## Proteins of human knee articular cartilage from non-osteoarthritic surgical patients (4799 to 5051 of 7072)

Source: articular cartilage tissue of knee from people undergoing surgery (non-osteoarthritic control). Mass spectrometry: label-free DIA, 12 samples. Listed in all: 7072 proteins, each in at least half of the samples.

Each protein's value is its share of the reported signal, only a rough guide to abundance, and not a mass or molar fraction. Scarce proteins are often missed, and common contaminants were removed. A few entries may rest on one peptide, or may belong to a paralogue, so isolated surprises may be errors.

CASTOR2: 7.9 ppm; UCK1: 7.9 ppm; DDX18: 7.9 ppm; DHX36: 7.8 ppm; PPP4R3A: 7.8 ppm; TRMT112: 7.8 ppm; FNBP1: 7.8 ppm; RANBP2: 7.8 ppm; FCGR1A: 7.8 ppm; GLDN: 7.8 ppm; FNDC3B: 7.8 ppm; TMEM160: 7.8 ppm; COL28A1: 7.8 ppm; PKP4: 7.8 ppm; NISCH: 7.8 ppm; MTMR6: 7.8 ppm; OTUD6B: 7.8 ppm; U2SURP: 7.8 ppm; PRPF4: 7.8 ppm; CTDSPL: 7.8 ppm; ZFPL1: 7.8 ppm.
HSF1: 7.8 ppm; NOL3: 7.8 ppm; SUPV3L1: 7.8 ppm; DDX60: 7.8 ppm; CELF2: 7.8 ppm; SYNGR1: 7.8 ppm; SEC14L2: 7.8 ppm; TAB1: 7.8 ppm; OSGEP: 7.7 ppm; ADCY6: 7.7 ppm; CDC16: 7.7 ppm; ANKRD44: 7.7 ppm; SLC2A4: 7.7 ppm; ACOT11: 7.7 ppm; COQ5: 7.7 ppm; CROT: 7.7 ppm; SH3BGR: 7.7 ppm; STAMBP: 7.7 ppm; KCTD10: 7.7 ppm; RBSN: 7.7 ppm; SLC7A6: 7.7 ppm.
PYCR2: 7.7 ppm; GFM2: 7.7 ppm; VPS13A: 7.7 ppm; TRAPPC12: 7.6 ppm; UBE3C: 7.6 ppm; EIF2D: 7.6 ppm; KLC4: 7.6 ppm; THOC5: 7.6 ppm; GPSM1: 7.6 ppm; NTPCR: 7.6 ppm; WAS: 7.6 ppm; ALKBH4: 7.6 ppm; ZFYVE19: 7.6 ppm; CHST12: 7.6 ppm; CHERP: 7.6 ppm; SYNJ2BP: 7.6 ppm; SMCHD1: 7.6 ppm; ATM: 7.6 ppm; ARSA: 7.6 ppm; GOLGB1: 7.6 ppm; MEF2D: 7.6 ppm.
NPL: 7.6 ppm; ATXN3: 7.6 ppm; MRPL21: 7.6 ppm; PSTPIP2: 7.6 ppm; ARFIP2: 7.6 ppm; NRIP2: 7.6 ppm; CYP51A1: 7.6 ppm; PAK1: 7.6 ppm; KRI1: 7.6 ppm; DDX24: 7.6 ppm; HIGD1A: 7.5 ppm; ELAPOR2: 7.5 ppm; RIMOC1: 7.5 ppm; DENND4C: 7.5 ppm; FXR2: 7.5 ppm; ITPR2: 7.5 ppm; ZKSCAN1: 7.5 ppm; NUP107: 7.5 ppm; IGLV5-37: 7.5 ppm; TSC22D2: 7.5 ppm; EIF2AK4: 7.5 ppm.
ABCF3: 7.5 ppm; PI4KA: 7.5 ppm; PLXNB1: 7.5 ppm; WRNIP1: 7.5 ppm; COG2: 7.5 ppm; TFIP11: 7.5 ppm; EDC4: 7.5 ppm; PAAF1: 7.4 ppm; GUF1: 7.4 ppm; PDK1: 7.4 ppm; SARS2: 7.4 ppm; UBR1: 7.4 ppm; CDK9: 7.4 ppm; UBASH3B: 7.4 ppm; VCPIP1: 7.4 ppm; EIF4E2: 7.4 ppm; BOLA1: 7.4 ppm; APAF1: 7.4 ppm; VRK1: 7.4 ppm; CCDC186: 7.4 ppm; COG6: 7.4 ppm.
DIS3L2: 7.4 ppm; FUT8: 7.4 ppm; STRN3: 7.4 ppm; SART1: 7.4 ppm; UQCC2: 7.4 ppm; ZC3H7A: 7.4 ppm; HELZ: 7.4 ppm; HYI: 7.3 ppm; DIMT1: 7.3 ppm; NADSYN1: 7.3 ppm; TMEM50B: 7.3 ppm; PDE2A: 7.3 ppm; CDKN2AIP: 7.3 ppm; TMTC3: 7.3 ppm; KCNK17: 7.3 ppm; MRPL10: 7.3 ppm; DCAF8: 7.3 ppm; RAB27B: 7.3 ppm; BORCS6: 7.3 ppm; STX2: 7.3 ppm; CPZ: 7.3 ppm.
ITGA9: 7.3 ppm; DIP2A: 7.3 ppm; TM9SF1: 7.3 ppm; MED18: 7.3 ppm; KDM3B: 7.3 ppm; GTPBP10: 7.3 ppm; UBR7: 7.3 ppm; PRPF40B: 7.3 ppm; CNOT3: 7.3 ppm; PARN: 7.3 ppm; GTF2B: 7.3 ppm; MFSD5: 7.3 ppm; NOMO3/NOMO2: 7.3 ppm; DPY19L3: 7.3 ppm; GAS6: 7.2 ppm; RABGGTB: 7.2 ppm; SIRT3: 7.2 ppm; PKN2: 7.2 ppm; DOK1: 7.2 ppm; YIPF6: 7.2 ppm; TRAM2: 7.2 ppm.
SOAT1: 7.2 ppm; PWP1: 7.2 ppm; CEP170: 7.2 ppm; PKLR: 7.2 ppm; TRAPPC9: 7.2 ppm; SIK3: 7.2 ppm; SELENOO: 7.2 ppm; PIGN: 7.2 ppm; FCHSD2: 7.2 ppm; COMTD1: 7.2 ppm; MTG1: 7.2 ppm; HECTD1: 7.2 ppm; FRMD8: 7.2 ppm; EBF1: 7.2 ppm; RBM10: 7.2 ppm; NUP133: 7.2 ppm; LGALSL: 7.2 ppm; DIDO1: 7.2 ppm; ADAMTS2: 7.2 ppm; MTR: 7.2 ppm; PARD3: 7.2 ppm.
GZMK: 7.2 ppm; ARL15: 7.2 ppm; CSF1: 7.1 ppm; LTC4S: 7.1 ppm; DCUN1D3: 7.1 ppm; MRPL28: 7.1 ppm; XXYLT1: 7.1 ppm; YY1: 7.1 ppm; EHHADH: 7.1 ppm; PQBP1: 7.1 ppm; TCP11L1: 7.1 ppm; JMJD4: 7.1 ppm; MAST4: 7.1 ppm; UTP18: 7.1 ppm; RASSF2: 7.1 ppm; RAPGEF1: 7.1 ppm; ARMH3: 7.1 ppm; COQ8A: 7.1 ppm; DHCR24: 7.1 ppm; TIMM17B: 7.1 ppm; DNAJB9: 7.1 ppm.
TRIM32: 7.1 ppm; ENGASE: 7.1 ppm; SCARF2: 7.1 ppm; RAPGEF2: 7.1 ppm; ABCB10: 7.1 ppm; USP8: 7.1 ppm; UXT: 7.1 ppm; DOCK7: 7.1 ppm; HAS1: 7 ppm; EXOSC9: 7 ppm; TRMT2A: 7 ppm; DPH5: 7 ppm; ZNF326: 7 ppm; NAAA: 7 ppm; SLC46A1: 7 ppm; SLC25A26: 7 ppm; CYB561D2: 7 ppm; TOR4A: 7 ppm; TP53BP1: 7 ppm; SKAP2: 7 ppm; DHX30: 7 ppm.
TNFAIP8L2: 7 ppm; NEDD4L: 7 ppm; ADAM17: 7 ppm; METTL3: 7 ppm; NFKB2: 7 ppm; IHH: 7 ppm; DNAJB14: 7 ppm; DOCK10: 7 ppm; DMAP1: 7 ppm; SPRYD7: 7 ppm; DECR2: 7 ppm; INPP5D: 7 ppm; HOMER3: 7 ppm; SIRPA: 7 ppm; MORF4L1: 6.9 ppm; PPP1R2: 6.9 ppm; GGA2: 6.9 ppm; SEPTIN1: 6.9 ppm; TSSC4: 6.9 ppm; PHKG2: 6.9 ppm; ATG9A: 6.9 ppm.
GTF3C1: 6.9 ppm; TTC9C: 6.9 ppm; TMA16: 6.9 ppm; EVA1B: 6.9 ppm; BLOC1S4: 6.9 ppm; SLC2A3: 6.9 ppm; USP48: 6.9 ppm; DGUOK: 6.9 ppm; RASA3: 6.9 ppm; GMPR: 6.9 ppm; APOL3: 6.9 ppm; RNASEH2A: 6.9 ppm; CHPF2: 6.9 ppm; CYP27A1: 6.9 ppm; RAB11FIP5: 6.9 ppm; ARMCX2: 6.9 ppm; PDXP: 6.9 ppm; NOSTRIN: 6.9 ppm; PITPNM1: 6.8 ppm; TSEN34: 6.8 ppm; SESTD1: 6.8 ppm.
SF3B4: 6.8 ppm.